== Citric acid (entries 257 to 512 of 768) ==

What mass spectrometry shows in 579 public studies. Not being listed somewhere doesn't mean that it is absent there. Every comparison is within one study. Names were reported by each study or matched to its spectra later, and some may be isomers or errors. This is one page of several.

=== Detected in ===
- cerebellum (Homo sapiens)  1 study
- inferior temporal gyrus (Homo sapiens)  1 study
- SGBS cells (Homo sapiens)  1 study
- SGBS adipocytes (Homo sapiens)  1 study
- colorectal cancer cells (Homo sapiens)  1 study
- rectal tumor (Homo sapiens)  1 study
- KURAMOCHI cells (Homo sapiens)  1 study
- cortical organoids (Homo sapiens)  1 study
- CD8 CAR-T cells (Homo sapiens)  1 study
- primary tumor (Homo sapiens)  1 study
- metastatic tumor (Homo sapiens)  1 study
- JHOC-5 cells (Homo sapiens)  1 study
- skin-derived cells (Homo sapiens)  1 study
- BT-474 cells (Homo sapiens)  1 study
- Hs 578T cells (Homo sapiens)  1 study
- SUM159PT cells (Homo sapiens)  1 study
- pulmonary artery smooth muscle cells (Homo sapiens)  1 study
- MDA-MB-453 cells (Homo sapiens)  1 study
- lymphoblastoid cells (Homo sapiens)  1 study
- lung tumor (Homo sapiens)  1 study
- MIA PaCa-2 cells (Homo sapiens)  1 study
- monocytes (Homo sapiens)  1 study
- vitreous humor (Homo sapiens)  1 study
- CAL-51 cells (Homo sapiens)  1 study
- A375-VR cells (Homo sapiens)  1 study
- IMR-90 cells (Homo sapiens)  1 study
- A-498 cells (Homo sapiens)  1 study
- UMRC-2 cells (Homo sapiens)  1 study
- UMRC-6 cells (Homo sapiens)  1 study
- clear cell renal cell carcinoma (Homo sapiens)  1 study
- kidney (Homo sapiens)  1 study
- right atrium (Homo sapiens)  1 study
- right ventricle (Homo sapiens)  1 study
- cerebral cortex (Homo sapiens)  1 study
- iPSC-derived forebrain neurons (Homo sapiens)  1 study
- iPSC-derived forebrain excitatory neurons (Homo sapiens)  1 study
- 143B cells (Homo sapiens)  1 study
- 143B cells (Homo sapiens with Saccharomyces cerevisiae)  1 study
- NALM-6 cells (Homo sapiens)  1 study
- REH cells (Homo sapiens)  1 study
- SEM cells from CNS (Homo sapiens)  1 study
- shoot (Hordeum vulgare)  1 study
- plant tissue (Hypericum longistylum)  1 study
- plant tissue (Ilex latifolia)  1 study
- plant tissue (Illicium henryi)  1 study
- plant tissue (Juncus setchuensis)  1 study
- edible part (Lactuca sativa)  1 study
- plant tissue (Laurus nobilis)  1 study
- seed (Lens culinaris)  1 study
- whole plant (Leonurus japonicus)  1 study
- plant tissue (Lycium chinense)  1 study
- plant tissue (Lygodium japonicum)  1 study
- blood plasma (Macaca mulatta)  1 study
- plant tissue (Manihot esculenta)  1 study
- several tissues (Melia azedarach)  1 study
- brain (Mesocricetus auratus)  1 study
- cecal contents (Mesocricetus auratus)  1 study
- juvenile (Metacarcinus magister)  1 study
- blood plasma (Mirounga angustirostris)  1 study
- cultured cells (Mortierella alpina)  1 study
- colonized wood (Mucidula mucida with Fagus sylvatica)  1 study
- gut (Mus musculus)  1 study
- hepatocytes (Mus musculus)  1 study
- ileal contents (Mus musculus)  1 study
- brown adipocytes (Mus musculus)  1 study
- T cells (Mus musculus)  1 study
- epididymal white adipose tissue (Mus musculus)  1 study
- bone marrow (Mus musculus)  1 study
- hindbrain (Mus musculus)  1 study
- induced pluripotent stem cells (Mus musculus)  1 study
- embryonic stem cells (Mus musculus)  1 study
- feces (Mus musculus with Bacteroides acidifaciens)  1 study
- feces (Mus musculus with Clostridia)  1 study
- feces (Mus musculus with Escherichia coli)  1 study
- NIH-3T3 cells (Mus musculus)  1 study
- glioblastoma neurospheres (Mus musculus)  1 study
- spinal cord (Mus musculus)  1 study
- RAW264.7 cells (Mus musculus with murine norovirus 1)  1 study
- cecal contents (Mus musculus with Clostridioides difficile)  1 study
- cortical astrocytes (Mus musculus)  1 study
- blood serum (Mus musculus with Pseudomonas aeruginosa)  1 study
- tumor interstitial fluid (Mus musculus)  1 study
- C2C12 myoblasts (Mus musculus)  1 study
- kidney cortex (Mus musculus)  1 study
- quadriceps muscle (Mus musculus)  1 study
- cecal contents (Mus musculus with Clostridium sporogenes)  1 study
- feces (Mus musculus with Clostridium sporogenes)  1 study
- intestinal organoids (Mus musculus)  1 study
- cecal contents (Mus musculus with Bacteroides thetaiotaomicron with Clostridium sporogenes with Escherichia coli)  1 study
- cecal contents (Mus musculus with Bacteroides thetaiotaomicron with Clostridium sporogenes with Escherichia coli with Clostridioides difficile)  1 study
- cecal contents (Mus musculus with Bacteroides thetaiotaomicron with Collinsella aerofaciens with Eubacterium rectale with Parabacteroides distasonis with Edwardsiella tarda)  1 study
- cecal contents (Mus musculus with Bacteroides thetaiotaomicron with Collinsella aerofaciens with Eubacterium rectale with Parabacteroides distasonis with Edwardsiella tarda with Clostridium sporogenes)  1 study
- feces (Mus musculus with Bacteroides thetaiotaomicron with Collinsella aerofaciens with Eubacterium rectale with Parabacteroides distasonis with Edwardsiella tarda)  1 study
- feces (Mus musculus with Bacteroides thetaiotaomicron with Collinsella aerofaciens with Eubacterium rectale with Parabacteroides distasonis with Edwardsiella tarda with Clostridium sporogenes)  1 study
- blood serum (Mus musculus with Bacteroides thetaiotaomicron with Collinsella aerofaciens with Eubacterium rectale with Parabacteroides distasonis with Edwardsiella tarda)  1 study
- blood serum (Mus musculus with Bacteroides thetaiotaomicron with Collinsella aerofaciens with Eubacterium rectale with Parabacteroides distasonis with Edwardsiella tarda with Clostridium sporogenes)  1 study
- blood serum (Mus musculus with Bacteroides thetaiotaomicron)  1 study
- blood serum (Mus musculus with Clostridium sporogenes)  1 study
- blood serum (Mus musculus with Anaerostipes sp.)  1 study
- blood serum (Mus musculus with Citrobacter portucalensis)  1 study
- urine (Mus musculus with Bacteroides thetaiotaomicron with Collinsella aerofaciens with Eubacterium rectale with Parabacteroides distasonis with Edwardsiella tarda)  1 study
- urine (Mus musculus with Bacteroides thetaiotaomicron)  1 study
- urine (Mus musculus with Anaerostipes sp.)  1 study
- urine (Mus musculus with Citrobacter portucalensis)  1 study
- blood plasma (Mus musculus with Plasmodium chabaudi)  1 study
- podocytes (Mus musculus)  1 study
- CD4+ T cells (Mus musculus)  1 study
- macrophages (Mus musculus)  1 study
- macrophages (Mus musculus with Homo sapiens)  1 study
- peritoneal macrophages (Mus musculus with Homo sapiens)  1 study
- red blood cells (Mus musculus)  1 study
- duodenum (Mus musculus)  1 study
- skeletal muscle (tibialis anterior) (Mus musculus)  1 study
- skeletal muscle (upper arm) (Mus musculus)  1 study
- 4T1 cells (Mus musculus)  1 study
- cecum (Mus musculus with Escherichia coli)  1 study
- hematopoietic stem and progenitor cells (Mus musculus)  1 study
- tumor-infiltrating neutrophils (Mus musculus)  1 study
- cecum (Mus musculus with microbial community)  1 study
- intestinal epithelial cells (Mus musculus)  1 study
- kidney epithelial cells (Mus musculus)  1 study
- subcutaneous adipose tissue (Mus musculus)  1 study
- mesenchymal stem cells (Mus musculus)  1 study
- alveolar macrophages (Mus musculus)  1 study
- hypothalamus neurons (Mus musculus)  1 study
- microglia (Mus musculus)  1 study
- blood CD8+ T cells (Mus musculus)  1 study
- spleen and lymph node CD8+ T cells (Mus musculus)  1 study
- cecal contents (Mus musculus with Eggerthella lenta)  1 study
- large intestine contents (Mus musculus)  1 study
- large intestine contents (Mus musculus with Eggerthella lenta)  1 study
- small intestine contents (Mus musculus with Eggerthella lenta)  1 study
- dorsal vagal complex (Mus musculus)  1 study
- choroid plexus (Mus musculus)  1 study
- peripheral blood mononuclear cells (Mus musculus)  1 study
- spleen macrophages (Mus musculus)  1 study
- liver macrophages (Mus musculus)  1 study
- dorsal root ganglion (Mus musculus)  1 study
- cultured kidney cells (Mus musculus)  1 study
- HY19636 cells (Mus musculus)  1 study
- MEL cells (Mus musculus)  1 study
- erythroid progenitor cells (Mus musculus)  1 study
- brainstem (Mus musculus)  1 study
- embryonic liver (Mus musculus)  1 study
- embryonic cerebrospinal fluid (Mus musculus)  1 study
- colon mucosa (Mus musculus)  1 study
- CAR-T cells (Mus musculus)  1 study
- CD8 CAR-T cells (Mus musculus)  1 study
- stomach contents (Mus musculus)  1 study
- proximal small intestine contents (Mus musculus)  1 study
- mid small intestine contents (Mus musculus)  1 study
- distal small intestine contents (Mus musculus)  1 study
- peritoneal macrophages (Mus musculus with Salmonella enterica)  1 study
- feces (Mus musculus with Limosilactobacillus reuteri)  1 study
- bone marrow-derived macrophages (Mus musculus with Escherichia coli)  1 study
- Pfa1 cells (Mus musculus)  1 study
- extensor digitorum longus muscle (Mus musculus)  1 study
- soleus muscle (Mus musculus)  1 study
- lung tumor-derived cell lines (Mus musculus)  1 study
- MPNST cell lines (Mus musculus)  1 study
- astrocytes (Mus musculus)  1 study
- bone marrow-derived macrophages (Mus musculus with Mycobacterium tuberculosis)  1 study
- small cell lung cancer cells (Mus musculus)  1 study
- edible part (Musa acuminata)  1 study
- cultured cells (Mycobacterium tuberculosis)  1 study
- plant tissue (Nerium oleander)  1 study
- leaf (Nicotiana benthamiana)  1 study
- leaf (Nicotiana tabacum)  1 study
- leaf (Nicotiana tabacum with Cucumber mosaic virus)  1 study
- edible part (Ocimum basilicum)  1 study
- leaf (Ocimum basilicum)  1 study
- skeletal muscle (Oryctolagus cuniculus)  1 study
- leaf (Oryza sativa)  1 study
- caryopsis (Oryza sativa)  1 study
- grain (Oryza sativa)  1 study
- mixed tissues (Oryza sativa)  1 study
- whole plant (Oryza sativa)  1 study
- several tissues (Osmanthus fragrans)  1 study
- rumen fluid (Ovis aries)  1 study
- spent coffee grounds (Paenibacillus alvei)  1 study
- spent coffee grounds (Paenibacillus peoriae)  1 study
- spent coffee grounds (Paenibacillus polymyxa)  1 study
- leaf (Panicum maximum)  1 study
- fruit (Passiflora edulis)  1 study
- plant tissue (Persicaria chinensis)  1 study
- edible part (Phaseolus vulgaris)  1 study
- fruit (Phoenix dactylifera)  1 study
- plant tissue (Phyllostachys edulis)  1 study
- fruit (Physalis peruviana)  1 study
- fruit (Physalis pruinosa)  1 study
- plant tissue (Pinellia ternata)  1 study
- stem (Piper methysticum)  1 study
- infected red blood cells (Plasmodium falciparum with Homo sapiens)  1 study
- plant tissue (Platycodon grandiflorus)  1 study
- plant tissue (Pleuropterus multiflorus)  1 study
- leaf (Populus tremula x Populus tremuloides)  1 study
- fruit (Prunus armeniaca)  1 study
- plant tissue (Prunus persica)  1 study
- edible part (Prunus persica)  1 study
- fruit (Psidium guajava)  1 study
- several tissues (Pterocarpus macrocarpus)  1 study
- root (Pueraria montana var. lobata)  1 study
- several tissues (Punica granatum)  1 study
- plant tissue (Quercus aliena)  1 study
- leaf (Quercus ilex)  1 study
- root (Quercus ilex)  1 study
- several tissues (Raphanus sativus)  1 study
- hypothalamus (Rattus norvegicus)  1 study
- duodenum (Rattus norvegicus)  1 study
- ileum (Rattus norvegicus)  1 study
- placenta (Rattus norvegicus)  1 study
- brain (Rattus norvegicus)  1 study
- amniotic fluid (Rattus norvegicus)  1 study
- retina (Rattus norvegicus)  1 study
- blood serum (Rattus norvegicus)  1 study
- H9c2 cells (Rattus norvegicus)  1 study
- gastrocnemius muscle (Rattus norvegicus)  1 study
- kidney (Rattus norvegicus)  1 study
- lung (Rattus norvegicus)  1 study
- brown adipose tissue (Rattus norvegicus)  1 study
- white adipose tissue (Rattus norvegicus)  1 study
- cerebrospinal fluid (Rattus norvegicus)  1 study
- cerebral cortex (Rattus norvegicus)  1 study
- right atrium (Rattus norvegicus)  1 study
- bone mesenchymal stem cells (Rattus norvegicus)  1 study
- plant tissue (Robinia pseudoacacia)  1 study
- plant tissue (Rosa multiflora)  1 study
- plant tissue (Rostellularia procumbens)  1 study
- fruit (Rubus idaeus)  1 study
- mixed tissues (Sagittaria trifolia)  1 study
- plant tissue (Salix chienii)  1 study
- plant tissue (Schisandra chinensis)  1 study
- plant tissue (Scutellaria barbata)  1 study
- plant tissue (Sedum alfredii)  1 study
- plant tissue (Selaginella moellendorffii)  1 study
- leaf (Sisymbrium officinale)  1 study
- ovary (Solanum lycopersicum)  1 study
- fruit core (Solanum lycopersicum)  1 study
- fruit endocarp (Solanum lycopersicum)  1 study
- leaf (Solanum lycopersicum)  1 study
- fruit locular tissue (Solanum lycopersicum)  1 study
- fruit mesocarp (Solanum lycopersicum)  1 study
- fruit placenta (Solanum lycopersicum)  1 study
- root (Solanum lycopersicum)  1 study
- seed (Solanum lycopersicum)  1 study
- seedling (Solanum lycopersicum)  1 study
- fruit skin (Solanum lycopersicum)  1 study
- stem (Solanum lycopersicum)  1 study
- ketchup (Solanum lycopersicum)  1 study
- tomato (Solanum lycopersicum)  1 study
- seed (Solanum lycopersicum with Solanum pimpinellifolium)  1 study
- edible part (Solanum lycopersicum)  1 study
- plant tissue (Solanum nigrum)  1 study
- french fries (Solanum tuberosum)  1 study
- tuber skin (Solanum tuberosum with Colletotrichum coccodes)  1 study
- edible part (Solanum tuberosum)  1 study